## Homo sapiens 26S proteasome non-ATPase regulatory subunit 7 (PSMD7) (entries 1 to 263 of 1055)

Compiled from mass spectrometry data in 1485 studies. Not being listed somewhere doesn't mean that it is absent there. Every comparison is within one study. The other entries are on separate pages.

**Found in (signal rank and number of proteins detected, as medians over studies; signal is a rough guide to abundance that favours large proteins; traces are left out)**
vertebra bone marrow  rank 190 of 5400 (1 study)
circulating osteoprogenitor cells  rank 150 of 2900 (1 study)
SCaBER cells  rank 210 of 5400 (1 study)
lymphoma cell lines  rank 310 of 9100 (1 study)
MFM223 and MDA-MB-231 cells  rank 300 of 6900 (1 study)
pelvis bone marrow  rank 270 of 5500 (1 study)
BxPC-3 cells  rank 220 of 3300 (3 studies, 210 to 900)
1321N1 cells  rank 400 of 11000 (1 study)
organotypic epidermis  rank 350 of 6700 (1 study)
skin organoid epidermis  rank 370 of 7100 (1 study)
articular chondrocytes  rank 380 of 7200 (1 study)
iPSC-derived myoblasts  rank 360 of 5700 (1 study)
OV81.2 cells  rank 420 of 7200 (1 study)
SCC61 cells  rank 290 of 3300 (1 study)
bronchial epithelial cells (Homo sapiens with Severe acute respiratory syndrome-related coronavirus)  rank 380 of 5400 (1 study)
cultured adipocytes  rank 400 of 6000 (1 study)
ML-2 cells  rank 430 of 5800 (1 study)
metastatic pancreatic ductal adenocarcinoma tumor  rank 480 of 7000 (1 study)
hepatic progenitor cells  rank 340 of 3400 (1 study)
embryo  rank 200 of 1200 (1 study)
bronchial epithelial cells (Homo sapiens with Severe acute respiratory syndrome coronavirus 2)  rank 440 of 5400 (1 study)
blood  rank 350 of 3400 (1 study)
iPSC-derived cardioids  rank 420 of 4600 (1 study)
pluripotent stem cell-derived neurons  rank 390 of 4100 (1 study)
A549-ACE2 cells (Homo sapiens with Severe acute respiratory syndrome-related coronavirus)  rank 470 of 5700 (1 study)
MM6 cells  rank 480 of 5900 (1 study)
SK-MEL-147 cells  rank 560 of 8000 (1 study)
EGI-1 cells  rank 480 of 5800 (1 study)
skull bone marrow  rank 420 of 4300 (1 study)
iPSC-derived cardiac cells  rank 520 of 6800 (1 study)
SKM-1 cells  rank 500 of 6000 (1 study)
OCI-AML5 cells  rank 490 of 5900 (1 study)
ACH-3P cells  rank 330 of 2600 (1 study)
A549-ACE2 cells (Homo sapiens with Severe acute respiratory syndrome coronavirus 2)  rank 490 of 5700 (3 studies, 410 to 2900)
H4 cells  rank 470 of 5100 (1 study)
MNT-1 cells  rank 500 of 5800 (2 studies, 400 to 610)
dental pulp stem cells  rank 440 of 4400 (1 study)
dermal lymphatic endothelial cells  rank 460 of 4600 (1 study)
HT-1080 cells  rank 480 of 5000 (5 studies, 350 to 680)
blastocyst  rank 510 of 5800 (1 study)
NT2-D1 cells  rank 470 of 4800 (1 study)
diffuse intrinsic pontine glioma cells  rank 350 of 2600 (1 study)
A549-ACE2 cells  rank 520 of 5700 (3 studies, 420 to 2800)
HGEK-16 gingival keratinocytes (Homo sapiens with Aggregatibacter actinomycetemcomitans)  rank 400 of 3300 (1 study)
OCI cells  rank 370 of 2900 (1 study)
HEL cells  rank 510 of 5500 (1 study)
PL-21 cells  rank 530 of 5700 (1 study)
2-cell embryo  rank 540 of 6100 (1 study)
germinal vesicle oocytes  rank 540 of 6000 (1 study)
OECM-1 cells  rank 570 of 6700 (1 study)
BT40 cells  rank 480 of 4600 (1 study)
bronchial epithelial cells  rank 430 of 3700 (3 studies, 380 to 740)
cultured cancer cells  rank 650 of 8300 (1 study)
SIG-M5 cells  rank 550 of 5800 (1 study)
BEAS-2B cells  rank 520 of 5100 (2 studies, 390 to 640)
GAMG cells  rank 610 of 7000 (2 studies, 580 to 630)
MM.1S cells  rank 550 of 5600 (8 studies, middle half 480 to 860)
KM12L4a cells  rank 550 of 5600 (1 study)
neural stem cells  rank 670 of 8400 (2 studies, 440 to 910)
adipose-derived stem cells  rank 410 of 3100 (1 study)
kidney endothelial cells  rank 680 of 8500 (1 study)
KM12SM cells  rank 610 of 6700 (1 study)
UT-7 cells  rank 570 of 5900 (1 study)
HGEK-16 gingival keratinocytes (Homo sapiens with Aggregatibacter aphrophilus with Aggregatibacter actinomycetemcomitans)  rank 430 of 3300 (1 study)
SU-DIPGXIII cells  rank 380 of 2600 (1 study)
SQ20B cells  rank 430 of 3200 (1 study)
BLM cells  rank 660 of 7700 (1 study)
U251 cells  rank 560 of 5400 (3 studies, 520 to 1500)
trophectoderm-like cells  rank 700 of 8600 (1 study)
SEM cells  rank 680 of 8100 (1 study)
A549 cells (Homo sapiens with Human adenovirus C serotype 5)  rank 570 of 5600 (1 study)
HPNE cells  rank 540 of 4900 (1 study)
stratum corneum  rank 460 of 3500 (1 study)
brainstem organoids  rank 420 of 3000 (1 study)
EOL-1 cells  rank 590 of 5900 (1 study)
COR-L24 cells  rank 710 of 8500 (1 study)
KYSE-270 cells  rank 700 of 8300 (1 study)
JSQ-3 cells  rank 440 of 3300 (1 study)
KGN cells  rank 500 of 4100 (3 studies, 490 to 870)
JeKo-1 cells  rank 580 of 5500 (1 study)
cortical organoids  rank 550 of 4900 (4 studies, 320 to 840)
RD cells  rank 690 of 7700 (2 studies, 620 to 750)
brain endothelial cells  rank 720 of 8500 (1 study)
H4 neuroglioma cells  rank 460 of 3500 (1 study)
T-ALL cells  rank 540 of 4800 (2 studies, 290 to 790)
induced pluripotent stem cells  rank 660 of 7000 (20 studies, middle half 560 to 870)
SET-2 cells  rank 610 of 5900 (1 study)
UPMD2 cells  rank 450 of 3200 (1 study)
SD-1 cells  rank 600 of 5700 (1 study)
maternal-fetal contact region  rank 280 of 1200 (1 study)
Ewing sarcoma cells  rank 680 of 7300 (1 study)
WM-266-4 cells  rank 400 of 2500 (1 study)
HCC1937 cells  rank 510 of 4100 (1 study)
LS180 cells  rank 830 of 11000 (1 study)
SKOV3-IP1 cells  rank 640 of 6300 (1 study)
VCaP cells  rank 640 of 6300 (2 studies, 560 to 710)
UM-UC-3 cells  rank 520 of 4100 (2 studies)
lung endothelial cells  rank 750 of 8500 (1 study)
Mono-Mac-6 cells  rank 630 of 6000 (1 study)
DAOY cells  rank 630 of 5900 (2 studies, 600 to 660)
A375 cells  rank 610 of 5600 (16 studies, middle half 550 to 740)
monocytes (Homo sapiens with Zika virus)  rank 440 of 2800 (1 study)
HGEK-16 gingival keratinocytes  rank 460 of 3100 (1 study)
glioma stem cells  rank 690 of 7000 (3 studies, 470 to 1100)
KG-1 cells  rank 640 of 6000 (1 study)
ECRF24 cells  rank 480 of 3300 (1 study)
KM12C cells  rank 680 of 6800 (1 study)
SW480 cells  rank 670 of 6500 (9 studies, middle half 480 to 1000)
hepatocyte-like cells  rank 470 of 3300 (1 study)
HGEK-16 gingival keratinocytes (Homo sapiens with Aggregatibacter aphrophilus)  rank 480 of 3300 (1 study)
HEL92.1.7 cells  rank 640 of 5800 (1 study)
iPSC-derived cardiomyocyte differentiation culture  rank 550 of 4400 (1 study)
placenta barrier model  rank 700 of 7000 (1 study)
bone marrow mesenchymal progenitor cells  rank 490 of 3500 (1 study)
prostate cancer cells  rank 710 of 7100 (3 studies, 260 to 1300)
ME-1 cells  rank 640 of 5800 (1 study)
bronchoalveolar lavage fluid  rank 480 of 3200 (2 studies, 250 to 710)
SUM159PT cells  rank 630 of 5600 (6 studies, 280 to 1900)
SK-HEP-1 cells  rank 510 of 3600 (1 study)
A549 cells  rank 670 of 6200 (31 studies, middle half 540 to 900)
pheochromocytoma cells  rank 520 of 3600 (1 study)
MelJuSo cells  rank 610 of 5000 (2 studies, 590 to 630)
SH-SY5Y cells  rank 730 of 7100 (16 studies, middle half 580 to 980)
NCI-H1975 cells  rank 640 of 5500 (2 studies, 600 to 680)
choroid plexus organoids  rank 690 of 6300 (1 study)
Tig120 fibroblasts  rank 510 of 3500 (1 study)
Expi293F cells  rank 500 of 3400 (1 study)
Jurkat cells  rank 670 of 5900 (18 studies, middle half 570 to 760)
SaOS-2 cells  rank 640 of 5400 (2 studies, 610 to 660)
THP-1 cells (Homo sapiens with Semliki Forest virus)  rank 610 of 4900 (1 study)
Ishikawa cells  rank 640 of 5400 (2 studies, 530 to 750)
N/TERT keratinocytes  rank 600 of 4700 (1 study)
RS4;11 cells  rank 660 of 5800 (1 study)
pancreatic cancer cells  rank 690 of 6300 (3 studies, 520 to 1400)
MOLM-13 cells  rank 610 of 4800 (4 studies, 520 to 670)
EA.hy926 cells  rank 780 of 7900 (2 studies, 520 to 1000)
U-87 MG cells  rank 630 of 5200 (4 studies, 560 to 820)
K562 cells  rank 680 of 5900 (23 studies, middle half 480 to 830)
MDA-MB-415 cells  rank 560 of 4000 (1 study)
KG-1a cells  rank 680 of 6000 (1 study)
H460 cells  rank 620 of 4800 (2 studies, 240 to 990)
ACHN cells  rank 520 of 3400 (1 study)
MV4-11 cells  rank 720 of 6300 (6 studies, 330 to 1300)
blood outgrowth endothelial cells  rank 820 of 8300 (1 study)
OPM-2 cells  rank 820 of 8100 (1 study)
microglia  rank 770 of 7200 (1 study)
HMy2.C1R cells  rank 800 of 7700 (1 study)
Patu-T cells  rank 480 of 2800 (1 study)
OVCAR-3 cells  rank 850 of 8700 (2 studies, 760 to 930)
RPMI-8226 cells  rank 640 of 4900 (3 studies, 370 to 2000)
liver endothelial cells  rank 840 of 8400 (1 study)
HEK293A cells  rank 610 of 4400 (1 study)
intestinal epithelial cell monolayers  rank 680 of 5500 (1 study)
cardiac endothelial cells  rank 840 of 8400 (1 study)
DLD-1 cells  rank 570 of 3800 (9 studies, middle half 540 to 650)
HepAD38 cells  rank 610 of 4400 (1 study)
endothelial cells  rank 610 of 4300 (1 study)
PLB-985 cells  rank 720 of 5900 (1 study)
endothelial colony forming cells  rank 850 of 8300 (1 study)
A431 cells  rank 730 of 6200 (4 studies, 440 to 1200)
SW620 cells  rank 660 of 5000 (6 studies, 490 to 1400)
SK-MEL-239 cells  rank 640 of 4700 (1 study)
SK-MEL-28 cells  rank 780 of 7000 (2 studies, 640 to 930)
AGS cells  rank 680 of 5300 (3 studies, 680 to 910)
coronary artery endothelial cells  rank 590 of 3900 (4 studies, 470 to 1100)
naive T cells  rank 700 of 5400 (1 study)
92-1 cells  rank 520 of 2900 (1 study)
memory T cells  rank 710 of 5500 (1 study)
hESC-derived organoids  rank 810 of 7200 (1 study)
A2780 cells  rank 750 of 6100 (4 studies, 280 to 920)
A375R cells  rank 720 of 5600 (1 study)
WM239A cells  rank 820 of 7200 (1 study)
NT2 cells  rank 760 of 6100 (2 studies, 730 to 790)
induced neurons  rank 740 of 5900 (5 studies, 570 to 1500)
aortic endothelial cells  rank 760 of 6100 (2 studies, 700 to 820)
liver sinusoidal endothelial cells  rank 800 of 6800 (1 study)
Ramos cells  rank 660 of 4500 (5 studies, 450 to 770)
KARPAS-45 cells  rank 570 of 3400 (1 study)
ChiPS4 cells  rank 610 of 3900 (1 study)
patient-derived glioblastoma cells  rank 630 of 4100 (1 study)
Huh7 cells  rank 830 of 7000 (12 studies, middle half 780 to 1200)
LP-1 cells  rank 890 of 8100 (1 study)
internal thoracic artery endothelial cells  rank 540 of 3000 (1 study)
JHOC-5 cells  rank 820 of 6900 (2 studies, 790 to 850)
LS174T cells  rank 680 of 4700 (2 studies, 660 to 700)
midbrain organoids  rank 650 of 4400 (2 studies, 490 to 820)
RPE1 cells  rank 550 of 3000 (5 studies, 200 to 980)
Caki-1 cells  rank 470 of 2200 (3 studies, 470 to 850)
low-grade serous ovarian carcinoma cell lines  rank 740 of 5500 (1 study)
SU.86.86 cells  rank 890 of 7900 (1 study)
mobilized peripheral blood CD34+ cells  rank 910 of 8300 (1 study)
limbal epithelial stem cells  rank 640 of 4100 (1 study)
HBLAK cells  rank 490 of 2400 (1 study)
iPSC-derived neurons  rank 830 of 6800 (6 studies, 590 to 1200)
THP-1 cells (Homo sapiens with Mycobacterium marinum)  rank 560 of 3100 (1 study)
PC-3 cells  rank 770 of 5800 (10 studies, middle half 710 to 1000)
HCT116 cells  rank 730 of 5100 (34 studies, middle half 660 to 870)
leukemic stem/progenitor cells  rank 900 of 7800 (1 study)
mesenchymal stem cells  rank 710 of 4800 (4 studies, 640 to 840)
enteroids  rank 810 of 6300 (1 study)
keratinocytes  rank 650 of 4100 (6 studies, 310 to 780)
HEK293 cells  rank 760 of 5500 (52 studies, middle half 670 to 1100)
Caki-2 cells  rank 580 of 3300 (1 study)
carotid artery  rank 480 of 2200 (1 study)
U1 cells (Homo sapiens with Human immunodeficiency virus 1)  rank 820 of 6400 (1 study)
H9 embryonic stem cells  rank 690 of 4600 (1 study)
LPS141 cells  rank 840 of 6600 (1 study)
umbilical vein endothelial cells  rank 660 of 4100 (6 studies, 220 to 940)
patient-derived tumoroids  rank 840 of 6600 (1 study)
myoblasts  rank 540 of 2700 (2 studies, 450 to 620)
HCC38 cells  rank 320 of 960 (1 study)
TT cells  rank 930 of 8100 (1 study)
IMR-90 cells  rank 900 of 7500 (1 study)
mammary epithelial and breast cancer cell lines  rank 680 of 4300 (1 study)
trophectoderm stem cells  rank 570 of 3000 (1 study)
HUVEC-CS cells  rank 800 of 5900 (1 study)
MD55A3 cells  rank 910 of 7700 (1 study)
myoblasts (Homo sapiens with Zika virus)  rank 600 of 3300 (1 study)
BJ fibroblasts  rank 520 of 2500 (1 study)
LNCaP cells  rank 740 of 5000 (8 studies, middle half 640 to 880)
glioblastoma stem cells  rank 570 of 2900 (2 studies, 150 to 1000)
cerebral organoids  rank 780 of 5400 (9 studies, middle half 680 to 1100)
bone marrow stromal stem cells  rank 640 of 3700 (1 study)
trophoblast stem cells  rank 770 of 5200 (2 studies, 750 to 780)
AMO-1 cells  rank 670 of 3900 (2 studies, 540 to 790)
143B cells  rank 720 of 4500 (1 study)
SW48 cells  rank 620 of 3400 (1 study)
PSN1 cells  rank 1000 of 8900 (1 study)
bladder cancer cell lines  rank 740 of 4900 (1 study)
Calu-3 cells (Homo sapiens with Severe acute respiratory syndrome coronavirus 2)  rank 920 of 7400 (4 studies, 420 to 1500)
sperm  rank 540 of 2600 (9 studies, middle half 450 to 770)
UPMM3 cells  rank 610 of 3200 (1 study)
KM12 cells  rank 800 of 5500 (2 studies, 720 to 870)
iPS cells  rank 620 of 3400 (5 studies, 610 to 720)
UPMM2 cells  rank 590 of 3000 (1 study)
neurons  rank 820 of 5800 (1 study)
HL-60 cells  rank 730 of 4600 (6 studies, 500 to 1200)
NIH:OVCAR-3 cells  rank 760 of 4900 (1 study)
Flp-In 293 cells  rank 950 of 7700 (1 study)
SK-N-BE(2) cells  rank 880 of 6600 (2 studies, 660 to 1100)
AC16 cells  rank 870 of 6500 (2 studies, 550 to 1200)
BeWo b30 cells  rank 690 of 4000 (1 study)
activated CD4+ T cells  rank 640 of 3400 (1 study)
A549 cells (Homo sapiens with Severe acute respiratory syndrome coronavirus 2)  rank 690 of 4100 (4 studies, 490 to 1700)
HUVEC  rank 850 of 6000 (7 studies, 560 to 1400)
neuroepithelial stem cells  rank 620 of 3200 (1 study)
OE33 cells  rank 740 of 4600 (2 studies, 670 to 810)
NCH82 cells  rank 560 of 2600 (1 study)
bone marrow reticulocytes  rank 460 of 1700 (1 study)
CCRF-CEM cells  rank 660 of 3600 (1 study)
hTERT RPE-1 cells  rank 930 of 7100 (3 studies, 450 to 1700)
double-positive cells  rank 840 of 5800 (1 study)
induced hepatocytes  rank 850 of 5900 (1 study)
NB4 cells  rank 780 of 4900 (2 studies, 600 to 950)
THP-1 macrophages  rank 760 of 4800 (9 studies, middle half 630 to 1100)
HFF-1 cells (Homo sapiens with Monkeypox virus)  rank 610 of 3000 (1 study)
LOUCY cells  rank 670 of 3600 (1 study)
LN-229 cells  rank 600 of 2900 (1 study)
LS1034 cells  rank 990 of 7900 (1 study)
A549 cells (Homo sapiens with Influenza A virus)  rank 940 of 7100 (4 studies, 760 to 2300)
ES-2 cells  rank 780 of 4800 (1 study)
PEER cells  rank 650 of 3400 (1 study)
imBMEP-A cells  rank 660 of 3500 (1 study)